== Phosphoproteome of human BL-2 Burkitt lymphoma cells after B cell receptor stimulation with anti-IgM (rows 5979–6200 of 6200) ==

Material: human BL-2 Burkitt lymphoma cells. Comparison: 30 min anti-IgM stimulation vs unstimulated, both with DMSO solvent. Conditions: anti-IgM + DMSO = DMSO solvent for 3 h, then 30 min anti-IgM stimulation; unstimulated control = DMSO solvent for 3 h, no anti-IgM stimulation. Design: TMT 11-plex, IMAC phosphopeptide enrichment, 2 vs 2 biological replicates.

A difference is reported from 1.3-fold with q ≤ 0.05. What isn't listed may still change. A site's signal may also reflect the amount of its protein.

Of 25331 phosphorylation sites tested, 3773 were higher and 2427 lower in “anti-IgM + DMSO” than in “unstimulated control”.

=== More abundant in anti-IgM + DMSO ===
Gene	Residue	Accession	Fold change	q
LARP4	Y68	Q71RC2	1.4×	0.01
RIOK1	Y466	Q9BRS2	1.4×	0.01
TBC1D22B	S154	Q9NU19	1.4×	0.02
MAP4K4	S644	O95819	1.4×	0.04
CBL	S619	P22681	1.4×	0.009
IQGAP2	S1461	Q13576	1.3×	0.03
SPN	S336	P16150	1.3×	0.01
SYNRG	S720	Q9UMZ2	1.3×	0.005
MBP	S16	P02686	1.3×	0.04
TCF12	S67	Q99081	1.3×	0.009
XPR1	S666	Q9UBH6	1.3×	0.03
TIMM13	S57	Q9Y5L4	1.3×	0.03
PPP1R12C	S559	Q9BZL4	1.3×	0.05
EPS15	S595	P42566	1.3×	0.05
CXCR5	S359	P32302	1.3×	0.03
HSP90AB1	S307	P08238	1.3×	0.03
CTTN	S418	Q14247	1.3×	0.03
CASP2	S340	P42575	1.3×	0.04
EIF4B	S442	P23588	1.3×	0.01
TMSB4X	S31	P62328	1.3×	0.02
SPAG7	S158	O75391	1.3×	0.007
SLC12A4	S47	Q9UP95	1.3×	0.02
EMD	S49	P50402	1.3×	0.04
PLEKHM2	S264	Q8IWE5	1.3×	0.05
PRKCD	S307	Q05655	1.3×	0.004
RAB8B	S182	Q92930	1.3×	0.04
MTCL1	S622	Q9Y4B5	1.3×	0.01
GARS1	T736	P41250	1.3×	0.03
COIL	S271	P38432	1.3×	0.03
MKI67	S3041	P46013	1.3×	0.04
NFATC2	S268	Q13469	1.3×	0.04
SLX9	T34	Q9NSI2	1.3×	0.007
PCNT	S1653	O95613	1.3×	0.02
KANK2	S323	Q63ZY3	1.3×	0.005
POLDIP3	S385	Q9BY77	1.3×	0.02
TNKS1BP1	S1103	Q9C0C2	1.3×	0.01
DHX30	S226	Q7L2E3	1.3×	0.01
ZMYM3	S1047	Q14202	1.3×	0.04
CHMP4B	S223	Q9H444	1.3×	0.02
STAM	S156	Q92783	1.3×	0.01
TP63	S455	Q9H3D4	1.3×	0.04
MYO1E	Y989	Q12965	1.3×	0.03
TMPO	S310	P42166	1.3×	0.04
PACS2	S366	Q86VP3	1.3×	0.03
RAI1	T1068	Q7Z5J4	1.3×	0.02
SPECC1L	S384	Q69YQ0	1.3×	0.008
SNX17	S407	Q15036	1.3×	0.02
RB1CC1	S653	Q8TDY2	1.3×	0.02
TMEM35B	S152	Q8NCS4	1.3×	0.03
ADD1	T11	P35611	1.3×	0.005
GIT1	T480	Q9Y2X7	1.3×	0.01
MS4A1	T3	P11836	1.3×	0.006
ANKRD17	S2401	O75179	1.3×	0.008
RTN4	S111	Q9NQC3	1.3×	0.02
USP14	T153	P54578	1.3×	0.05
CABLES1	T415	Q8TDN4	1.3×	0.01
SSB	S94	P05455	1.3×	0.02
MDC1	S1814	Q14676	1.3×	0.05
DDX59	S160	Q5T1V6	1.3×	0.05
CDK5	Y15	Q00535	1.3×	0.03
POLR3C	S204	Q9BUI4	1.3×	0.02
SRRM2	S1421	Q9UQ35	1.3×	0.004
PHACTR4	S464	Q8IZ21	1.3×	0.02
THRAP3	S698	Q9Y2W1	1.3×	0.006
PSIP1	S102	O75475	1.3×	0.01
ARFGAP1	S343	Q8N6T3	1.3×	0.01
ATF7IP	S559	Q6VMQ6	1.3×	0.009
KHNYN	S291	O15037	1.3×	0.03
ZNF280C	S80	Q8ND82	1.3×	0.04
BOD1L1	S1703	Q8NFC6	1.3×	0.01
TGS1	S298	Q96RS0	1.3×	0.01
TRIM25	T91	Q14258	1.3×	0.02
RPS6KA3	T365	P51812	1.3×	0.04
ZC3HC1	S410	Q86WB0	1.3×	0.02
PHF6	S138	Q8IWS0	1.3×	0.01
ZNF764	S131	Q96H86	1.3×	0.007
LRBA	S1135	P50851	1.3×	0.01
CCDC88B	S1380	A6NC98	1.3×	0.01
CARHSP1	S26	Q9Y2V2	1.3×	0.009
TTLL5	S433	Q6EMB2	1.3×	0.04
ING5	T147	Q8WYH8	1.3×	0.009
LSP1	S204	P33241	1.3×	0.008
ZBTB21	S714	Q9ULJ3	1.3×	0.01
RPRD2	S665	Q5VT52	1.3×	0.009
ARHGAP9	S203	Q9BRR9	1.3×	0.03
PABPC4	S315	Q13310	1.3×	0.01
CHMP5	S30	Q9NZZ3	1.3×	0.03
CDC5L	S410	Q99459	1.3×	0.04
ZNF574	S113	Q6ZN55	1.3×	0.009
SPICE1	S640	Q8N0Z3	1.3×	0.02
ZNF318	S1267	Q5VUA4	1.3×	0.02
CBX5	S97	P45973	1.3×	0.01
EIF5A	S46	P63241	1.3×	0.05
ANKRD11	S1792	Q6UB99	1.3×	0.02
MYCBP2	T2683	O75592	1.3×	0.007
MPZL1	S208	O95297	1.3×	0.009
DDX20	S500	Q9UHI6	1.3×	0.02
SIPA1L1	S288	O43166	1.3×	0.01
ELK4	S180	P28324	1.3×	0.03
HELZ	S1763	P42694	1.3×	0.02
YTHDF2	S22	Q9Y5A9	1.3×	0.04
SKA3	S313	Q8IX90	1.3×	0.04
TSC22D4	S49	Q9Y3Q8	1.3×	0.04
ZFC3H1	S510	O60293	1.3×	0.05
DHCR7	S14	Q9UBM7	1.3×	0.02
WASHC2A	S1114	Q641Q2	1.3×	0.03
ZNF576	S23	Q9H609	1.3×	0.03
MCM3AP	S527	O60318	1.3×	0.005
SEC22B	T140	O75396	1.3×	0.03
UBR4	S178	Q5T4S7	1.3×	0.05
DOCK8	S1278	Q8NF50	1.3×	0.04
TPX2	S738	Q9ULW0	1.3×	0.008
PRRC2A	T1347	P48634	1.3×	0.03
HSP90AB1	T309	P08238	1.3×	0.03
PRRC2B	S745	Q5JSZ5	1.3×	0.01
JPT1	S91	Q9UK76	1.3×	0.007
UTP14A	T205	Q9BVJ6	1.3×	0.03
VANGL1	S45	Q8TAA9	1.3×	0.03
NUDC	S136	Q9Y266	1.3×	0.007
POM121C	S81	A8CG34	1.3×	0.01
EHBP1	S751	Q8NDI1	1.3×	0.008
SIPA1L1	S211	O43166	1.3×	0.02
MRTFA	S312	Q969V6	1.3×	0.03
LIMK2	S293	P53671	1.3×	0.01
TRAF3	S9	Q13114	1.3×	0.03
DTX1	S310	Q86Y01	1.3×	0.02
HVCN1	S63	Q96D96	1.3×	0.01
CDCA5	S79	Q96FF9	1.3×	0.04
LPIN1	S162	Q14693	1.3×	0.01
RASAL3	S831	Q86YV0	1.3×	0.009
CLASP2	S389	O75122	1.3×	0.04
ETV3	S159	P41162	1.3×	0.007
MED24	S873	O75448	1.3×	0.005
CPSF7	S60	Q8N684	1.3×	0.005
DOCK2	S1706	Q92608	1.3×	0.03
MS4A1	S36	P11836	1.3×	0.009
ZNF318	S2189	Q5VUA4	1.3×	0.02
GRHL1	T208	Q9NZI5	1.3×	0.02
POU2F1	T384	P14859	1.3×	0.03
NFATC1	S237	O95644	1.3×	0.007
DDX3X	S83	O00571	1.3×	0.04
ARK2N	S69	Q96B23	1.3×	0.03
MIS18BP1	S299	Q6P0N0	1.3×	0.01
TOR1AIP2	S120	Q8NFQ8	1.3×	0.02
POLR2A	S27	P24928	1.3×	0.04
TSC2	S1337 and/or S1338 and/or S1340	P49815	1.3×	0.04
USP6NL	S435	Q92738	1.3×	0.02
SCRIB	S1223	Q14160	1.3×	0.02
EVL	S260	Q9UI08	1.3×	0.02
NOP16	S16	Q9Y3C1	1.3×	0.02
GPKOW	S42	Q92917	1.3×	0.01
UBE2O	S515	Q9C0C9	1.3×	0.04
MTM1	S18	Q13496	1.3×	0.02
EHBP1	S436	Q8NDI1	1.3×	0.009
EIF4B	S498	P23588	1.3×	0.007
MACF1	S6967	Q9UPN3-2	1.3×	0.009
ZFHX3	S2801	Q15911	1.3×	0.03
HCK	S211	P08631	1.3×	0.03
TMED8	S62	Q6PL24	1.3×	0.02
STX10	S134	O60499	1.3×	0.02
HAUS8	S70	Q9BT25	1.3×	0.03
BRCA1	S1460	P38398	1.3×	0.008
CHAF1A	S775	Q13111	1.3×	0.01
PCNP	S77	Q8WW12	1.3×	0.04
STX7	S129	O15400	1.3×	0.005
MMGT1	S128	Q8N4V1	1.3×	0.05
PAICS	S107	P22234	1.3×	0.008
PHF12	T880	Q96QT6	1.3×	0.02
POLDIP3	S383	Q9BY77	1.3×	0.02
PRR12	S1230	Q9ULL5	1.3×	0.03
EIF4B	Y609	P23588	1.3×	0.02
TEPSIN	S356	Q96N21	1.3×	0.05
RAPGEF1	S658	Q13905	1.3×	0.05
ZZEF1	S2444	O43149	1.3×	0.02
LBH	S63	Q53QV2	1.3×	0.04
DYNC1LI1	T513	Q9Y6G9	1.3×	0.01
POLA1	S186	P09884	1.3×	0.05
ZNF507	S884	Q8TCN5	1.3×	0.05
UBR4	S181	Q5T4S7	1.3×	0.05
PPP6R3	S579	Q5H9R7	1.3×	0.02
SCRIB	S853	Q14160	1.3×	0.02
CLUAP1	S409	Q96AJ1	1.3×	0.02
RGS13	S158	O14921	1.3×	0.04
MATR3	S596	P43243	1.3×	0.006
TESPA1	S7	A2RU30	1.3×	0.02
ZC3HC1	S338	Q86WB0	1.3×	0.007
GTF2I	S412	P78347	1.3×	0.04
GIGYF1	S406	O75420	1.3×	0.02
EPN2	S163	O95208	1.3×	0.05
SRP72	S611	O76094	1.3×	0.02
RANBP3	S126	Q9H6Z4	1.3×	0.007
NLN	S32	Q9BYT8	1.3×	0.04
PATL1	S120	Q86TB9	1.3×	0.04
KDM5D	S884	Q9BY66	1.3×	0.04
RICTOR	S1138	Q6R327	1.3×	0.04
ARFIP1	S132	P53367	1.3×	0.05
SYK	S279	P43405	1.3×	0.04
TPR	S2047	P12270	1.3×	0.04
SEC24C	S891	P53992	1.3×	0.04
RBBP8	S347	Q99708	1.3×	0.03
EXOC1	S487	Q9NV70	1.3×	0.008
RIMS2	S794	Q9UQ26	1.3×	0.05
RPLP2	S74	P05387	1.3×	0.03
PLPBP	S6	O94903	1.3×	0.05
CRACD	S104	Q6ZU35	1.3×	0.03
NUFIP2	S652	Q7Z417	1.3×	0.05
TMEM131L	S1007	A2VDJ0	1.3×	0.01
WDR75	T678	Q8IWA0	1.3×	0.03
TP53BP1	S395	Q12888	1.3×	0.01
HDAC9	S22	Q9UKV0	1.3×	0.03
RIPK2	S363	O43353	1.3×	0.02
FKBP15	S1012	Q5T1M5	1.3×	0.01
MAST3	S776	O60307	1.3×	0.02
BAD	S32	Q92934	1.3×	0.04
PPP1R18	S432	Q6NYC8	1.3×	0.05
PNN	S96	Q9H307	1.3×	0.008
RANBP2	S955	P49792	1.3×	0.02
CNP	T11	P09543	1.3×	0.03
PSMD3	S6	O43242	1.3×	0.02
WDHD1	S383	O75717	1.3×	0.02
HMCES	S154	Q96FZ2	1.3×	0.03
TCF12	S559	Q99081	1.3×	0.02